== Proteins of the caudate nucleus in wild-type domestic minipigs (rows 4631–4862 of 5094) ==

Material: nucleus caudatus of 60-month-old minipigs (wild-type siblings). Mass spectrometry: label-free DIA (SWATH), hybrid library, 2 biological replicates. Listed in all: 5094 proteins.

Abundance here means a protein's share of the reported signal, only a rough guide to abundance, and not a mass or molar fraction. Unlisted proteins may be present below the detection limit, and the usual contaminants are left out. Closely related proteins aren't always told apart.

* Golgin A7 family member B (GOLGA7B); 2.1 ppm, found in 1 of 2
* Palmitoyltransferase (ZDHHC14); 2.1 ppm
* Uridine-cytidine kinase (UCK2); 2.1 ppm
* Cytochrome c oxidase subunit 3 (MT-CO3); 2.1 ppm
* Phenylalanine--tRNA ligase, mitochondrial (FARS2); 2.1 ppm, found in 1 of 2
* Thiol methyltransferase 1A (TMT1A); 2.1 ppm, found in 1 of 2
* Ribosome biogenesis protein WDR12 (WDR12); 2.1 ppm
* Paladin (PALD1); 2.1 ppm
* Insulin-like growth factor-binding protein 7 (IGFBP7); 2.1 ppm
* BH3-interacting domain death agonist (BID); 2.1 ppm, found in 1 of 2
* Ankyrin repeat domain 34A (ANKRD34A); 2.1 ppm, found in 1 of 2
* Voltage-dependent calcium channel gamma-7 subunit (CACNG7); 2.1 ppm
* RAD50-interacting protein 1 (RINT1); 2.1 ppm
* 54 kDa nucleoporin (NUP54); 2 ppm
* Islet cell autoantigen 1 like (ICA1L); 2 ppm, found in 1 of 2
* Tetraspanin (TSPAN5); 2 ppm
* Fatty acid-binding protein, adipocyte (FABP4); 2 ppm
* Ubiquitin carboxyl-terminal hydrolase 39 (USP39); 2 ppm
* G protein-coupled receptor associated sorting protein 2 (GPRASP2); 2 ppm
* Double C2-like domain-containing protein (DOC2A); 2 ppm, found in 1 of 2
* Integrin subunit alpha L (ITGAL); 2 ppm
* Mitogen-activated protein kinase kinase kinase 5 (MAP3K5); 2 ppm
* Large ribosomal subunit protein mL38 (MRPL38); 2 ppm
* Neudesin (NENF); 2 ppm
* Zinc finger FYVE domain-containing protein (ZFYVE9); 2 ppm, found in 1 of 2
* Nucleoporin SEH1 (CEP192); 2 ppm, found in 1 of 2
* Protocadherin-17 (PCDH17); 2 ppm
* WD repeat domain 17 (WDR17); 2 ppm, found in 1 of 2
* Ribonuclease pancreatic (RNASE1); 2 ppm, found in 1 of 2
* Macrophage colony-stimulating factor 1 receptor (CSF1R); 2 ppm
* RUN domain-containing protein 3B (RUNDC3B); 2 ppm
* Nucleoporin 88 (NUP88); 2 ppm
* Polymerase delta-interacting protein 3 (POLDIP3); 2 ppm
* E3 ubiquitin-protein ligase (TRIP12); 2 ppm
* Endonuclease (ENDOG); 2 ppm, found in 1 of 2
* U1 small nuclear ribonucleoprotein A (SNRPB2); 2 ppm
* SPATS2-like protein isoform d (SPATS2L); 2 ppm
* FERRY endosomal RAB5 effector complex subunit 3 (FERRY3); 2 ppm
* Uridine-cytidine kinase (UCK1); 2 ppm
* Guanosine-3',5'-bis(diphosphate) 3'-pyrophosphohydrolase MESH1 (HDDC3); 1.9 ppm
* Serine/threonine-protein kinase SMG1 (SMG1); 1.9 ppm, found in 1 of 2
* Platelet-derived growth factor receptor beta (PDGFRB); 1.9 ppm, found in 1 of 2
* C-Jun-amino-terminal kinase-interacting protein 1 (MAPK8IP1); 1.9 ppm
* Target of rapamycin complex subunit LST8 (MLST8); 1.9 ppm, found in 1 of 2
* Leucine-rich repeat and fibronectin type-III domain-containing protein 5 (LRFN5); 1.9 ppm
* Transmembrane protein 132B (TMEM132B); 1.9 ppm
* Voltage-dependent calcium channel gamma-2 subunit (CACNG2); 1.9 ppm
* Large ribosomal subunit protein bL28m (MRPL28); 1.9 ppm, found in 1 of 2
* Potassium voltage-gated channel subfamily A member 6 (KCNA6); 1.9 ppm
* Serine/arginine-rich splicing factor 5 (SRSF5); 1.9 ppm
* SNF-related serine/threonine-protein kinase (SNRK); 1.9 ppm
* ADP/ATP translocase (SLC25A31); 1.9 ppm, found in 1 of 2
* Myotubularin related protein 7 (MTMR7); 1.9 ppm
* Large ribosomal subunit protein bL9m (MRPL9); 1.9 ppm
* Protein phosphatase 1 regulatory subunit (PPP1R12C); 1.9 ppm, found in 1 of 2
* E3 ubiquitin-protein ligase (HECTD1); 1.9 ppm
* Metallothionein-2A (MT2A); 1.9 ppm
* Small acidic protein (C2H11orf58); 1.9 ppm
* ATP binding cassette subfamily D member 2 (ABCD2); 1.9 ppm, found in 1 of 2
* Mitochondrial ribosomal protein L41 (MRPL41); 1.9 ppm, found in 1 of 2
* Divergent protein kinase domain 1B (DIPK1B); 1.9 ppm
* Iduronate 2-sulfatase (IDS); 1.9 ppm
* Tetraspanin (TSPAN33); 1.8 ppm
* Syndecan (SDC2); 1.8 ppm
* UDP-N-acetylhexosamine pyrophosphorylase (UAP1); 1.8 ppm
* Striatin interacting protein 2 (STRIP2); 1.8 ppm
* Large ribosomal subunit protein mL43 (MRPL43); 1.8 ppm
* lysophospholipase (PNPLA7); 1.8 ppm
* histidine--tRNA ligase (HARS2); 1.8 ppm
* Desmoplakin (DSP); 1.8 ppm
* Serine/threonine-protein kinase TBK1 (TBK1); 1.8 ppm
* Nocturnin (NOCT); 1.8 ppm
* Transcription factor BTF3 (BTF3); 1.8 ppm
* Homeodomain-only protein (HOPX); 1.8 ppm
* Pleckstrin homology-like domain family B member 1 (PHLDB1); 1.8 ppm
* Large ribosomal subunit protein mL48 (MRPL48); 1.8 ppm, found in 1 of 2
* Treacle ribosome biosis factor 1 (TCOF1); 1.8 ppm
* Evolutionarily conserved signaling intermediate in Toll pathway, mitochondrial (ECSIT); 1.8 ppm
* Mitochondrial ribosomal protein S35 (MRPS35); 1.8 ppm, found in 1 of 2
* Protein tweety homolog (TTYH3); 1.8 ppm
* Canopy FGF signaling regulator 4 (CNPY4); 1.8 ppm, found in 1 of 2
* Protein phosphatase 1L (PPM1L); 1.8 ppm
* ELMO domain containing 2 (ELMOD2); 1.8 ppm
* Gamma-aminobutyric acid receptor subunit alpha-5 (GABRA5); 1.8 ppm
* SET binding factor 2 (SBF2); 1.8 ppm
* Lipid scramblase CLPTM1L (CLPTM1L); 1.8 ppm, found in 1 of 2
* Gem-associated protein 5 (GEMIN5); 1.8 ppm
* GID complex subunit 8 homolog (GID8); 1.8 ppm
* Mitotic-spindle organizing protein 2A isoform X4 (LOC100153925); 1.8 ppm
* DNA repair protein XRCC1 (XRCC1); 1.8 ppm
* ADAM metallopeptidase domain 9 (ADAM9); 1.8 ppm
* Integrin beta (ITGB5); 1.8 ppm
* Dual serine/threonine and tyrosine protein kinase (DSTYK); 1.7 ppm, found in 1 of 2
* Prickle planar cell polarity protein 2 (PRICKLE2); 1.7 ppm
* Beta-galactosidase (GLB1); 1.7 ppm, found in 1 of 2
* Sodium channel protein (SCN1A); 1.7 ppm
* SPARC related modular calcium binding 1 (SMOC1); 1.7 ppm, found in 1 of 2
* Selenoprotein H (SELENOH); 1.7 ppm
* Vacuolar ATPase assembly protein VMA22 (CCDC115); 1.7 ppm, found in 1 of 2
* Exosome complex exonuclease RRP44 (DIS3); 1.7 ppm, found in 1 of 2
* Trimeric intracellular cation channel type A (TMEM38A); 1.7 ppm
* Hepatoma-derived growth factor-related protein 2 (HDGFL2); 1.7 ppm, found in 1 of 2
* Large ribosomal subunit protein bL34m (MRPL34); 1.7 ppm
* BolA-like protein 3 (BOLA3); 1.7 ppm
* Peroxisomal biosis factor 11 beta (PEX11B); 1.7 ppm
* Sodium/myo-inositol cotransporter (SLC5A3); 1.7 ppm, found in 1 of 2
* Junctophilin (JPH1); 1.7 ppm, found in 1 of 2
* Paxillin (PXN); 1.7 ppm
* Actin-like protein 6A (ACTL6A); 1.7 ppm
* E3 ubiquitin-protein ligase (WWP2); 1.7 ppm
* Complex I assembly factor TIMMDC1, mitochondrial (TIMMDC1); 1.7 ppm
* Fucose mutarotase (FUOM); 1.7 ppm, found in 1 of 2
* Transmembrane protein 119 (I3L7W9); 1.7 ppm
* Pre-mRNA-splicing factor SPF27 (BCAS2); 1.7 ppm
* Testican-3 (SPOCK3); 1.7 ppm, found in 1 of 2
* StAR-related lipid transfer protein 7, mitochondrial (STARD7); 1.7 ppm, found in 1 of 2
* Arsenite methyltransferase (AS3MT); 1.7 ppm
* EKC/KEOPS complex subunit TPRKB (TPRKB); 1.7 ppm, found in 1 of 2
* Methionine aminopeptidase 2 (METAP2); 1.7 ppm
* PDZ and LIM domain 1 (PDLIM1); 1.6 ppm, found in 1 of 2
* Carbonic anhydrase (CA5B); 1.6 ppm, found in 1 of 2
* Testis development related protein (TDRP); 1.6 ppm
* NHS like 2 (NHSL2); 1.6 ppm, found in 1 of 2
* Threonine--tRNA ligase, mitochondrial (TARS2); 1.6 ppm
* glutaminase (GLS2); 1.6 ppm
* Transmembrane protein 63C (TMEM63C); 1.6 ppm, found in 1 of 2
* Protein FAM110B (FAM110B); 1.6 ppm
* Cell division cycle 16 (CDC16); 1.6 ppm
* Salivary lipocalin (SAL1); 1.6 ppm, found in 1 of 2
* KIAA0100 (KIAA0100); 1.6 ppm, found in 1 of 2
* PDS5 cohesin associated factor A (PDS5A); 1.6 ppm
* E3 ubiquitin-protein ligase KCMF1 (KCMF1); 1.6 ppm
* Osteopontin (SPP1); 1.6 ppm, found in 1 of 2
* WD repeat domain 5 (WDR5); 1.6 ppm
* Cilia- and flagella-associated protein 418 (CFAP418); 1.6 ppm, found in 1 of 2
* Heat shock 70 kDa protein 14 (HSPA14); 1.6 ppm
* Mitochondrial ribosome associated GTPase 1 (MTG1); 1.6 ppm
* Leucine rich repeat neuronal 1 (LRRN1); 1.6 ppm, found in 1 of 2
* Inositol 1,4,5-triphosphate receptor associated 1 (IRAG1); 1.6 ppm, found in 1 of 2
* Cerebellar degeneration-related protein 2-like (CDR2L); 1.6 ppm, found in 1 of 2
* Vezatin (VEZT); 1.5 ppm
* Dpy-19 like C-mannosyltransferase 1 (DPY19L1); 1.5 ppm, found in 1 of 2
* Coenzyme Q8B (COQ8B); 1.5 ppm, found in 1 of 2
* Phosphatidylcholine translocator ABCB4 (LOC100522455); 1.5 ppm
* Solute carrier family 35 member D3 (SLC35D3); 1.5 ppm, found in 1 of 2
* Tensin 2 (TNS2); 1.5 ppm
* SH3 domain binding glutamate rich protein (SH3BGR); 1.5 ppm
* Rho guanine nucleotide exchange factor 17 (ARHGEF17); 1.5 ppm, found in 1 of 2
* WD repeat domain 73 (WDR73); 1.5 ppm, found in 1 of 2
* Signal transducer and activator of transcription 2 (STAT2); 1.5 ppm, found in 1 of 2
* Phosphodiesterase (PDE7B); 1.5 ppm, found in 1 of 2
* Solute carrier family 12 member 9 (SLC12A9); 1.5 ppm
* Calmegin (CLGN); 1.5 ppm
* Eukaryotic translation initiation factor 4E type 3 (EIF4E3); 1.5 ppm, found in 1 of 2
* DDB1 and CUL4 associated factor 8 (DCAF8); 1.5 ppm
* Mono-ADP ribosylhydrolase 1 (MACROD1); 1.5 ppm
* OTU domain-containing protein 7B (OTUD7B); 1.5 ppm
* Phosphatidylinositol 4,5-bisphosphate 5-phosphatase A (INPP5J); 1.5 ppm
* Vacuole membrane protein 1 (VMP1); 1.5 ppm
* Ribonuclease P protein subunit p30 (RPP30); 1.5 ppm
* 28S ribosomal protein S14, mitochondrial (MRPS14); 1.5 ppm
* cyclin-dependent kinase (CDK16); 1.5 ppm
* RING-type E3 ubiquitin transferase (MUL1); 1.5 ppm, found in 1 of 2
* Hyaluronan and proteoglycan link protein 3 (HAPLN3); 1.5 ppm, found in 1 of 2
* CCR4-NOT transcription complex subunit 9 (CNOT9); 1.5 ppm
* Apolipoprotein A-IV (APOA4); 1.5 ppm, found in 1 of 2
* Myomegalin isoform X3 (PDE4DIP); 1.4 ppm
* Peptidyl-prolyl cis-trans isomerase (PIN4); 1.4 ppm
* Nuclear pore complex protein Nup98-Nup96 (NUP98); 1.4 ppm, found in 1 of 2
* Activity regulated cytoskeleton associated protein (ARC); 1.4 ppm, found in 1 of 2
* Nardilysin (NRDC); 1.4 ppm, found in 1 of 2
* Phosphatidylinositol glycan anchor biosynthesis class U (PIGU); 1.4 ppm, found in 1 of 2
* Mitochondrial antiviral signaling protein (MAVS); 1.4 ppm
* Ubiquitin carboxyl-terminal hydrolase (USP30); 1.4 ppm, found in 1 of 2
* Lysophosphatidic acid phosphatase type 6 (ACP6); 1.4 ppm
* GDP-Man:Man(3)GlcNAc(2)-PP-Dol alpha-1,2-mannosyltransferase (ALG11); 1.4 ppm
* Tetraspanin-13 (TSPAN13); 1.4 ppm, found in 1 of 2
* Chitobiosyldiphosphodolichol beta-mannosyltransferase (ALG1); 1.4 ppm
* Leucine rich repeat transmembrane neuronal 4 (LRRTM4); 1.4 ppm, found in 1 of 2
* E3 ubiquitin-protein ligase synoviolin (SYVN1); 1.4 ppm, found in 1 of 2
* Prolyl 4-hydroxylase subunit alpha-1 (P4HA1); 1.4 ppm, found in 1 of 2
* Nuclear receptor coactivator 5 (NCOA5); 1.4 ppm
* Transmembrane p24 trafficking protein 5 (TMED5); 1.4 ppm, found in 1 of 2
* serine C-palmitoyltransferase (SPTLC2); 1.4 ppm
* Amine oxidase (LOC110256000); 1.3 ppm
* Transmembrane protein 14C (LOC100517166); 1.3 ppm, found in 1 of 2
* Polypeptide N-acetylgalactosaminyltransferase (GALNT2); 1.3 ppm
* Glypican 5 (GPC5); 1.3 ppm, found in 1 of 2
* RNA cytidine acetyltransferase (NAT10); 1.3 ppm, found in 1 of 2
* Amino acid transporter (SLC1A1); 1.3 ppm, found in 1 of 2
* SEC24 homolog D, COPII coat complex component (SEC24D); 1.3 ppm, found in 1 of 2
* IK cytokine (IK); 1.3 ppm
* Ubiquitin carboxyl-terminal hydrolase (MINDY2); 1.3 ppm
* 5'-AMP-activated protein kinase subunit beta-1 (PRKAB2); 1.3 ppm
* GRIP and coiled-coil domain containing 2 (GCC2); 1.3 ppm
* Synthesis of cytochrome C oxidase 2 (SCO2); 1.3 ppm, found in 1 of 2
* E3 ubiquitin-protein transferase MAEA (MAEA); 1.3 ppm
* H/ACA ribonucleoprotein complex subunit 3 (NOP10); 1.3 ppm
* MICAL-like protein 1 (MICALL1); 1.3 ppm
* Alpha-galactosidase (GLA); 1.3 ppm
* Tyrosine-protein phosphatase non-receptor type (PTPN1); 1.3 ppm, found in 1 of 2
* SH2B adapter protein 1 (SH2B1); 1.3 ppm, found in 1 of 2
* GATA zinc finger domain containing 2B (GATAD2B); 1.3 ppm
* Nuclear casein kinase and cyclin dependent kinase substrate 1 (NUCKS1); 1.3 ppm
* Poly(rC)-binding protein 4 (PCBP4); 1.3 ppm
* ubiquitinyl hydrolase 1 (OTUD6B); 1.2 ppm
* Mimecan (OGN); 1.2 ppm, found in 1 of 2
* Heme-binding protein 2 (HEBP2); 1.2 ppm
* Arylsulfatase E (chondrodysplasia punctata 1) (ARSL); 1.2 ppm, found in 1 of 2
* Chromosome 7 C15orf40 homolog (C7H15orf40); 1.2 ppm
* protein-tyrosine-phosphatase (PTPN12); 1.2 ppm
* Phospholipid phosphatase-related protein type 2 (PLPPR2); 1.2 ppm, found in 1 of 2
* Serpin domain-containing protein (LOC396684); 1.2 ppm, found in 1 of 2
* Transmembrane protein 205 (TMEM205); 1.2 ppm
* RNA-binding protein 15 (RBM15); 1.2 ppm
* Multiple epidermal growth factor-like domains protein 9 (MEGF9); 1.2 ppm
* Protein S100-A11 (S100A11); 1.2 ppm
* Endogenous retrovirus group S71 member 1 Env polyprotein-like (A0A480K168); 1.2 ppm, found in 1 of 2
* Glutamate metabotropic receptor 4 (GRM4); 1.2 ppm, found in 1 of 2
* WD repeat-containing protein 35 (WDR35); 1.2 ppm, found in 1 of 2
* Teneurin-1 (TENM1); 1.2 ppm, found in 1 of 2
* Transmembrane protein 164 (TMEM164); 1.2 ppm
* Pannexin (PANX1); 1.2 ppm, found in 1 of 2
* LEM domain-containing protein 2 (LEMD2); 1.2 ppm, found in 1 of 2
* Plexin-A3 (PLXNA3); 1.2 ppm
* Cochlin (COCH); 1.2 ppm, found in 1 of 2
* GIT ArfGAP 2 (GIT2); 1.2 ppm, found in 1 of 2
* Autophagy related 2A (ATG2A); 1.2 ppm
* Mitogen-activated protein kinase kinase kinase 7 (MAP3K7); 1.2 ppm, found in 1 of 2
* DnaJ homolog subfamily C member 8 (DNAJC8); 1.2 ppm
* MOB kinase activator 3B (MOB3B); 1.1 ppm, found in 1 of 2
* Inositol-trisphosphate 3-kinase B (ITPKB); 1.1 ppm